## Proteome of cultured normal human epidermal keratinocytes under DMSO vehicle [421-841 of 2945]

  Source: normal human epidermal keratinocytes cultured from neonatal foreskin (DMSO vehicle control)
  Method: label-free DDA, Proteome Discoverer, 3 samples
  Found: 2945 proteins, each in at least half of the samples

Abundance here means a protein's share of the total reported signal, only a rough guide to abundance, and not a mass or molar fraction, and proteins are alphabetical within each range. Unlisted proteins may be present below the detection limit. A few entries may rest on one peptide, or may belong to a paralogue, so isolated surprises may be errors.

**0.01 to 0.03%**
A0A3B3ITX4 (Uncharacterized protein); ACAA1 (3-ketoacyl-CoA thiolase, peroxisomal); ACAT1 (Acetyl-CoA acetyltransferase, mitochondrial); ACOT13 (Acyl-coenzyme A thioesterase 13); ACOT9 (Acyl-coenzyme A thioesterase 9, mitochondrial); ACTG1 (Actin, cytoplasmic 2); ACTR1A (Alpha-centractin); ADAM8 (Disintegrin and metalloproteinase domain-containing protein 8); ADAR (Double-stranded RNA-specific adenosine deaminase).
AGK (Acylglycerol kinase, mitochondrial); AGPS (Alkyldihydroxyacetonephosphate synthase, peroxisomal); AHCY (Adenosylhomocysteinase); AIFM1 (Apoptosis-inducing factor 1, mitochondrial); AK2 (Adenylate kinase 2, mitochondrial); ALCAM (CD166 antigen); ALDH1L2 (10-formyltetrahydrofolate dehydrogenase); ALDH2 (Aldehyde dehydrogenase, mitochondrial); ALDH3A2 (Aldehyde dehydrogenase family 3 member A2).
ALDH7A1 (Alpha-aminoadipic semialdehyde dehydrogenase); ALYREF (THO complex subunit 4); ANTXR2 (Anthrax toxin receptor 2); ANXA3 (Annexin A3); ANXA5 (Annexin A5); AP2A1 (AP-2 complex subunit alpha-1); APMAP (Adipocyte plasma membrane-associated protein); AREG (Amphiregulin); ARL6IP5 (PRA1 family protein 3).
ARPC1B (Actin-related protein 2/3 complex subunit 1B); ARPC3 (Actin-related protein 2/3 complex subunit 3); ATP2B4 (Plasma membrane calcium-transporting ATPase 4); ATP6V1A (V-type proton ATPase catalytic subunit A); ATP6V1E1 (V-type proton ATPase subunit E 1); BSG (Basigin); CAP1 (Adenylyl cyclase-associated protein 1); CAPN1 (Calpain-1 catalytic subunit); CAPZA1 (F-actin-capping protein subunit alpha-1).
CARS2 (Probable cysteine--tRNA ligase, mitochondrial); CCAR2 (Cell cycle and apoptosis regulator protein 2); CD59 (CD59 glycoprotein); CD82 (CD82 antigen); CDC42 (Cell division control protein 42 homolog); CHD4 (Chromodomain-helicase-DNA-binding protein 4); CLPTM1 (Putative lipid scramblase CLPTM1); COLGALT1 (Procollagen galactosyltransferase 1); COX4I1 (Cytochrome c oxidase subunit 4 isoform 1, mitochondrial).
CSNK1A1 (Casein kinase I isoform alpha); CTSC (Dipeptidyl peptidase 1); CYCS (Cytochrome c); DAD1 (Dolichyl-diphosphooligosaccharide--protein glycosyltransferase subunit DAD1); DARS1 (Aspartate--tRNA ligase, cytoplasmic); DBN1 (Drebrin); DBNL (Drebrin-like protein); DDX18 (ATP-dependent RNA helicase DDX18); DECR1 (2,4-dienoyl-CoA reductase [(3E)-enoyl-CoA-producing], mitochondrial).
DHCR7 (7-dehydrocholesterol reductase); DHRS7 (Dehydrogenase/reductase SDR family member 7); DHX15 (ATP-dependent RNA helicase DHX15); DLAT (Dihydrolipoyllysine-residue acetyltransferase component of pyruvate dehydrogenase complex, mitochondrial); DNAJA3 (DnaJ homolog subfamily A member 3, mitochondrial); DNAJB11 (DnaJ homolog subfamily B member 11); DNAJC3 (DnaJ homolog subfamily C member 3); DYNC1H1 (Cytoplasmic dynein 1 heavy chain 1); EBP (3-beta-hydroxysteroid-Delta(8),Delta(7)-isomerase).
ECH1 (Delta(3,5)-Delta(2,4)-dienoyl-CoA isomerase, mitochondrial); EFTUD2 (116 kDa U5 small nuclear ribonucleoprotein component); EHD1 (EH domain-containing protein 1); EIF3A (Eukaryotic translation initiation factor 3 subunit A); EIF4G1 (Eukaryotic translation initiation factor 4 gamma 1); EMC1 (ER membrane protein complex subunit 1); ENO2 (Gamma-enolase); ERAP2 (Endoplasmic reticulum aminopeptidase 2); ETFB (Electron transfer flavoprotein subunit beta).
F11R (Junctional adhesion molecule A); F3 (Tissue factor); FAF2 (FAS-associated factor 2); FAM3C (Protein FAM3C); FSCN1 (Fascin); FUS (RNA-binding protein FUS); GALNT2 (Polypeptide N-acetylgalactosaminyltransferase 2); GDI2 (Rab GDP dissociation inhibitor beta); GHITM (Growth hormone-inducible transmembrane protein).
GNAS (Guanine nucleotide-binding protein G(s) subunit alpha isoforms XLas); GNG12 (Guanine nucleotide-binding protein G(I)/G(S)/G(O) subunit gamma-12); GRIPAP1 (GRIP1-associated protein 1); H1-2 (Histone H1.2); H2AZ2 (Histone H2A.V); H3-7 (Histone H3-7); HACD2 (Very-long-chain (3R)-3-hydroxyacyl-CoA dehydratase 2); HADH (Hydroxyacyl-coenzyme A dehydrogenase, mitochondrial); HDAC1 (Histone deacetylase 1).
HEXB (Beta-hexosaminidase subunit beta); HM13 (Signal peptide peptidase); HMOX1 (Heme oxygenase 1); HNRNPA0 (Heterogeneous nuclear ribonucleoprotein A0); HNRNPAB (Heterogeneous nuclear ribonucleoprotein A/B); HNRNPF (Heterogeneous nuclear ribonucleoprotein F); HNRNPR (Heterogeneous nuclear ribonucleoprotein R); HNRNPUL2 (Heterogeneous nuclear ribonucleoprotein U-like protein 2); HSPH1 (Heat shock protein 105 kDa).
IDH2 (Isocitrate dehydrogenase [NADP], mitochondrial); IDH3A (Isocitrate dehydrogenase [NAD] subunit alpha, mitochondrial); IFI16 (Gamma-interferon-inducible protein 16); IGF2BP2 (Insulin-like growth factor 2 mRNA-binding protein 2); INF2 (Inverted formin-2); ITGAV (Integrin alpha-V); ITM2B (Integral membrane protein 2B); KHDRBS1 (KH domain-containing, RNA-binding, signal transduction-associated protein 1); KRT12 (Keratin, type I cytoskeletal 12).
KRT75 (Keratin, type II cytoskeletal 75); KRT85 (Keratin, type II cuticular Hb5); KRT9 (Keratin, type I cytoskeletal 9); LAMP2 (Lysosome-associated membrane glycoprotein 2); LNPEP (Leucyl-cystinyl aminopeptidase); LONP1 (Lon protease homolog, mitochondrial); LRRC8A (Volume-regulated anion channel subunit LRRC8A); MAP1LC3B (Microtubule-associated protein 1 light chain 3 beta); MESD (LRP chaperone MESD).
MFGE8 (Lactadherin); MISP (Mitotic interactor and substrate of PLK1); MSMO1 (Methylsterol monooxygenase 1); MTCH2 (Mitochondrial carrier homolog 2); MVP (Major vault protein); MX1 (Interferon-induced GTP-binding protein Mx1); MYBBP1A (Myb-binding protein 1A); MYDGF (Myeloid-derived growth factor); MYL12B (Myosin regulatory light chain 12B).
MYO1C (Unconventional myosin-Ic); MYO1D (Unconventional myosin-Id); NACA (Nascent polypeptide-associated complex subunit alpha); NCLN (BOS complex subunit NCLN); NCOA4 (Nuclear receptor coactivator 4); NDUFB9 (NADH dehydrogenase [ubiquinone] 1 beta subcomplex subunit 9); NDUFS1 (NADH-ubiquinone oxidoreductase 75 kDa subunit, mitochondrial); NDUFS2 (NADH dehydrogenase [ubiquinone] iron-sulfur protein 2, mitochondrial); NDUFS3 (NADH dehydrogenase [ubiquinone] iron-sulfur protein 3, mitochondrial).
NDUFV1 (NADH dehydrogenase [ubiquinone] flavoprotein 1, mitochondrial); NOMO2 (BOS complex subunit NOMO2); NOP2 (28S rRNA (cytosine(4447)-C(5))-methyltransferase); NOP56 (Nucleolar protein 56); NOP58 (Nucleolar protein 58); NPC2 (NPC intracellular cholesterol transporter 2); NUDC (Nuclear migration protein nudC); OPA1 (Dynamin-like GTPase OPA1, mitochondrial); OSBPL1A (Oxysterol-binding protein-related protein 1).
OXCT1 (Succinyl-CoA:3-ketoacid coenzyme A transferase 1, mitochondrial); P3H2 (Prolyl 3-hydroxylase 2); PABPC1 (Polyadenylate-binding protein 1); PC (Pyruvate carboxylase, mitochondrial); PCBP1 (Poly(rC)-binding protein 1); PCK2 (Phosphoenolpyruvate carboxykinase [GTP], mitochondrial); PDCD6IP (Programmed cell death 6-interacting protein); PDHB (Pyruvate dehydrogenase E1 component subunit beta, mitochondrial); PGD (6-phosphogluconate dehydrogenase, decarboxylating).
PI4K2A (Phosphatidylinositol 4-kinase type 2-alpha); PICALM (Phosphatidylinositol-binding clathrin assembly protein); PITRM1 (Presequence protease, mitochondrial); PKP2 (Plakophilin-2); PKP3 (Plakophilin-3); PLEKHJ1 (Pleckstrin homology domain-containing family J member 1); PLGRKT (Plasminogen receptor (KT)); PLOD1 (Procollagen-lysine,2-oxoglutarate 5-dioxygenase 1); PML (Protein PML).
PNPLA6 (Neuropathy target esterase); POP1 (Ribonucleases P/MRP protein subunit POP1); POR (NADPH--cytochrome P450 reductase); PPAN-P2RY11 (HCG2039996); PPCS (Phosphopantothenate--cysteine ligase); PRDX4 (Peroxiredoxin-4); PRDX5 (Peroxiredoxin-5, mitochondrial); PRKAR1A (cAMP-dependent protein kinase type I-alpha regulatory subunit); PRNP (Major prion protein).
PSMA1 (Proteasome subunit alpha type-1); PSMA2 (Proteasome subunit alpha type-2); PSMA3 (Proteasome subunit alpha type-3); PSMA4 (Proteasome subunit alpha type-4); PSMA7 (Proteasome subunit alpha type-7); PSMB1 (Proteasome subunit beta type-1); PSMB4 (Proteasome subunit beta type-4); PSMC1 (26S proteasome regulatory subunit 4); PSMC2 (26S proteasome regulatory subunit 7).
PSMC3 (26S proteasome regulatory subunit 6A); PSMC4 (26S proteasome regulatory subunit 6B); PSMC5 (26S proteasome regulatory subunit 8); PSMD11 (26S proteasome non-ATPase regulatory subunit 11); PSMD7 (26S proteasome non-ATPase regulatory subunit 7); PUF60 (Poly(U)-binding-splicing factor PUF60); PYM1 (Partner of Y14 and mago); RAB1B (Ras-related protein Rab-1B); RAB21 (Ras-related protein Rab-21).
RAB3D (Ras-related protein Rab-3D); RAC1 (Ras-related C3 botulinum toxin substrate 1); RACK1 (Small ribosomal subunit protein RACK1); RALA (Ras-related protein Ral-A); RALB (Ras-related protein Ral-B); RAN (GTP-binding nuclear protein Ran); RANBP2 (E3 SUMO-protein ligase RanBP2); RANGAP1 (Ran GTPase-activating protein 1); RBM14 (RNA-binding protein 14).
RCN1 (Reticulocalbin-1); REEP5 (Receptor expression-enhancing protein 5); RHOA (Transforming protein RhoA); RPL11 (Large ribosomal subunit protein uL5); RPL13A (60S ribosomal protein L13a); RPL15 (Large ribosomal subunit protein eL15); RPL17 (60S ribosomal protein L17); RPL18A (Large ribosomal subunit protein eL20); RPL19 (Large ribosomal subunit protein eL19).
RPL21 (Large ribosomal subunit protein eL21); RPL22 (Large ribosomal subunit protein eL22); RPL23A (60S ribosomal protein L23a); RPL27 (Large ribosomal subunit protein eL27); RPL27A (60S ribosomal protein L27a); RPL30 (60S ribosomal protein L30); RPL32 (60S ribosomal protein L32); RPL35A (Large ribosomal subunit protein eL33); RPL36 (Large ribosomal subunit protein eL36).
RPL9 (Large ribosomal subunit protein uL6); RPS11 (Small ribosomal subunit protein uS17); RPS13 (Small ribosomal subunit protein uS15); RPS15A (Small ribosomal subunit protein uS8); RPS18 (Small ribosomal subunit protein uS13); RPS3A (Small ribosomal subunit protein eS1); RPS4X (Small ribosomal subunit protein eS4, X isoform); RPS5 (40S ribosomal protein S5); RPS6 (Small ribosomal subunit protein eS6).
RPS7 (Small ribosomal subunit protein eS7); RPS8 (Small ribosomal subunit protein eS8); RPS9 (40S ribosomal protein S9); RRAS (Ras-related protein R-Ras); RSL1D1 (Ribosomal L1 domain-containing protein 1); S100A10 (Protein S100-A10); SAFB (Scaffold attachment factor B1); SCFD1 (Sec1 family domain-containing protein 1); SCP2 (Sterol carrier protein 2).
SDHA (Succinate dehydrogenase [ubiquinone] flavoprotein subunit, mitochondrial); SEC14L4 (SEC14-like protein 4); SERPINE1 (Plasminogen activator inhibitor 1); SERPINE2 (Glia-derived nexin); SF3A1 (Splicing factor 3A subunit 1); SF3A3 (Splicing factor 3A subunit 3); SF3B2 (Splicing factor 3B subunit 2); SFXN1 (Sideroflexin-1); SLC25A1 (Tricarboxylate transport protein, mitochondrial).
SLC25A13 (Electrogenic aspartate/glutamate antiporter SLC25A13, mitochondrial); SMNDC1 (Survival of motor neuron-related-splicing factor 30); SNAP23 (Synaptosomal-associated protein 23); SNRPA (U1 small nuclear ribonucleoprotein A); SNRPD1 (Small nuclear ribonucleoprotein Sm D1); SNRPD3 (Small nuclear ribonucleoprotein Sm D3); SOD2 (Superoxide dismutase [Mn], mitochondrial); SPCS3 (Signal peptidase complex subunit 3); SPTLC1 (Serine palmitoyltransferase 1).
SRSF7 (Serine/arginine-rich splicing factor 7); SSR1 (Translocon-associated protein subunit alpha); STT3A (Dolichyl-diphosphooligosaccharide--protein glycosyltransferase subunit STT3A); STUB1 (E3 ubiquitin-protein ligase CHIP); STX4 (Syntaxin-4); SUCLA2 (Succinate--CoA ligase); SURF4 (Surfeit locus protein 4); TACO1 (Translational activator of cytochrome c oxidase 1); TADA2B (Transcriptional adapter 2-beta).
TAS2R42 (Taste receptor type 2); TCOF1 (Treacle protein); TECR (Very-long-chain enoyl-CoA reductase); TFRC (Transferrin receptor protein 1); THRAP3 (Thyroid hormone receptor-associated protein 3); TJP1 (Tight junction protein ZO-1); TJP2 (Tight junction protein 2); TMED2 (Transmembrane emp24 domain-containing protein 2); TMED7-TICAM2 (Protein TMED7-TICAM2).
TMEM33 (Transmembrane protein 33); TMEM43 (Transmembrane protein 43); TMPO (Lamina-associated polypeptide 2, isoforms beta/gamma); TNIP1 (TNFAIP3-interacting protein 1); TOMM40 (Mitochondrial import receptor subunit TOM40 homolog); TOP1 (DNA topoisomerase 1); TPR (Nucleoprotein TPR); TRA2B (Transformer-2 protein homolog beta); TUBA1A (Tubulin alpha-1A chain).
U2AF1 (Splicing factor U2AF 35 kDa subunit); U2AF2 (Splicing factor U2AF 65 kDa subunit); UFC1 (Ubiquitin-fold modifier-conjugating enzyme 1); UFL1 (E3 UFM1-protein ligase 1); UQCRC1 (Cytochrome b-c1 complex subunit 1, mitochondrial); USP20 (Ubiquitin carboxyl-terminal hydrolase 20); VAMP3 (Vesicle-associated membrane protein 3); VAMP8 (Vesicle-associated membrane protein 8); VCL (Vinculin).
XRCC5 (X-ray repair cross-complementing protein 5); YBX1 (Y-box-binding protein 1); YME1L1 (ATP-dependent zinc metalloprotease YME1L1); YWHAE (14-3-3 protein epsilon); ZNF408 (Zinc finger protein 408); ZZEF1 (Zinc finger ZZ-type and EF-hand domain-containing protein 1).

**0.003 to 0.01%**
ACOX1 (Peroxisomal acyl-coenzyme A oxidase 1); ADAM9 (Disintegrin and metalloproteinase domain-containing protein 9); ADNP (Activity-dependent neuroprotector homeobox protein); ALDH4A1 (Delta-1-pyrroline-5-carboxylate dehydrogenase, mitochondrial); ALDOC (Fructose-bisphosphate aldolase C); AP2M1 (AP-2 complex subunit mu); ARB2BP (Putative protein ARB2BP); ATP1B1 (Sodium/potassium-transporting ATPase subunit beta-1); ATP6V0A1 (V-type proton ATPase 116 kDa subunit a 1).
BASP1 (Brain acid soluble protein 1); BPIFB1 (BPI fold-containing family B member 1); CAB39 (Calcium-binding protein 39); CAPN13 (Calpain-13); CD151 (Tetraspanin); COMT (Catechol O-methyltransferase); COPA (Coatomer subunit alpha); CORO1B (Coronin-1B); CPA1 (Carboxypeptidase A1).
CPSF1 (Cleavage and polyadenylation specificity factor subunit 1); CTNNA2 (Catenin alpha-2); CTSL (Procathepsin L); DAP3 (Small ribosomal subunit protein mS29); DHCR24 (Delta(24)-sterol reductase); DLG1 (Disks large homolog 1); DNAJC10 (DnaJ homolog subfamily C member 10); DNM1L (Dynamin-1-like protein); DOCK4 (Dedicator of cytokinesis protein 4).
EFHD2 (EF-hand domain-containing protein D2); EFR3A (Protein EFR3 homolog A); EIF3B (Eukaryotic translation initiation factor 3 subunit B); EIF5A (Eukaryotic translation initiation factor 5A); EPRS1 (Bifunctional glutamate/proline--tRNA ligase); ERLIN2 (Erlin-2); ERMP1 (Endoplasmic reticulum metallopeptidase 1); FAM83H (Protein FAM83H); FDPS (Farnesyl pyrophosphate synthase).
FKBP9 (Peptidyl-prolyl cis-trans isomerase FKBP9); FNDC3A (Fibronectin type-III domain-containing protein 3A); FTSJ3 (pre-rRNA 2'-O-ribose RNA methyltransferase FTSJ3); GFAP (Glial fibrillary acidic protein); GLG1 (Golgi apparatus protein 1); GNAI3 (Guanine nucleotide-binding protein G(i) subunit alpha-3); GNS (N-acetylglucosamine-6-sulfatase); GOLGB1 (Golgin subfamily B member 1); H1-4 (Histone H1.4).
H2AC21 (Histone H2A type 2-B); H3BNC9 (Cytoplasmic polyadenylation element-binding protein 1); HDAC4 (Histone deacetylase 4); HLA-C (HLA class I histocompatibility antigen, C alpha chain); HMGA1 (High mobility group protein HMG-I/HMG-Y); HNRNPDL (Heterogeneous nuclear ribonucleoprotein D-like); HNRNPUL1 (Heterogeneous nuclear ribonucleoprotein U-like protein 1); ITGAE (Integrin alpha-E); ITPR3 (Inositol 1,4,5-trisphosphate-gated calcium channel ITPR3).
KIF26B (Kinesin-like protein KIF26B); KRT3 (Keratin, type II cytoskeletal 3); LAMA2 (Laminin subunit alpha-2); LAMTOR1 (Ragulator complex protein LAMTOR1); LAP3 (Cytosol aminopeptidase); LGALS3BP (Galectin-3-binding protein); MAOA (Amine oxidase [flavin-containing] A); MARCKS (Myristoylated alanine-rich C-kinase substrate); MFN2 (Mitofusin-2).
MRPS27 (28S ribosomal protein S27, mitochondrial); MTA2 (Metastasis-associated protein MTA2); MTHFD1L (Monofunctional C1-tetrahydrofolate synthase, mitochondrial); NDUFAF2 (NADH dehydrogenase [ubiquinone] 1 alpha subcomplex assembly factor 2); NPC1 (NPC intracellular cholesterol transporter 1); NPEPPS (Aminopeptidase); NR4A3 (Nuclear receptor subfamily 4 group A member 3); OCLN (Occludin); PDLIM1 (PDZ and LIM domain protein 1).
PLAU (Urokinase-type plasminogen activator); PLP2 (Proteolipid protein 2); PRMT1 (Protein arginine N-methyltransferase 1); PSMB3 (Proteasome subunit beta type-3); PSMB7 (Proteasome subunit beta type-7); PSMD3 (26S proteasome non-ATPase regulatory subunit 3); QSOX1 (Sulfhydryl oxidase 1); RAB25 (Ras-related protein Rab-25); RAB32 (Ras-related protein Rab-32).
RAB35 (Ras-related protein Rab-35); RAB4B (Ras-related protein Rab-4B); RALYL (RNA-binding Raly-like protein); RAP2B (Ras-related protein Rap-2b); RBBP4 (Histone-binding protein RBBP4); RETSAT (All-trans-retinol 13,14-reductase); RPF2 (Ribosome production factor 2 homolog); RPL10 (Large ribosomal subunit protein uL16); RPL26 (Large ribosomal subunit protein uL24).
RPL28 (60S ribosomal protein L28); RPL31 (Large ribosomal subunit protein eL31); RPL34 (Large ribosomal subunit protein eL34); RPL38 (Large ribosomal subunit protein eL38); RPS14 (40S ribosomal protein S14); RPS16 (Small ribosomal subunit protein uS9); RPS27 (Small ribosomal subunit protein eS27); RUVBL2 (RuvB-like 2); SEC22B (Vesicle-trafficking protein SEC22b).
SEC61B (Protein transport protein Sec61 subunit beta); SGPL1 (Sphingosine-1-phosphate lyase 1); SLC16A1 (Monocarboxylate transporter 1); SLC25A11 (Mitochondrial 2-oxoglutarate/malate carrier protein); SLC7A1 (High affinity cationic amino acid transporter 1); SON (Protein SON); SRPRB (Signal recognition particle receptor subunit beta); STAG1 (Cohesin subunit SA-1); STX3 (Syntaxin-3).
STX7 (Syntaxin-7); SUCLG1 (Succinate--CoA ligase [ADP/GDP-forming] subunit alpha, mitochondrial); TAGLN2 (Transgelin-2); TCP10L (T-complex protein 10A homolog 1); TMBIM1 (Protein lifeguard 3); TMEM59 (Transmembrane protein 59); TMX1 (Thioredoxin-related transmembrane protein 1); TMX3 (Protein disulfide-isomerase TMX3); TOP2A (DNA topoisomerase 2-alpha).
TPI1 (Triosephosphate isomerase); TUBB6 (Tubulin beta-6 chain); TXN (Thioredoxin); UBA1 (Ubiquitin-like modifier-activating enzyme 1); UFSP2 (Ufm1-specific protease 2); UQCRFS1P1 (Putative cytochrome b-c1 complex subunit Rieske-like protein 1); VAPB (Vesicle-associated membrane protein-associated protein B/C); VAT1 (Synaptic vesicle membrane protein VAT-1 homolog); WDR82 (WD repeat-containing protein 82).
YES1 (Tyrosine-protein kinase).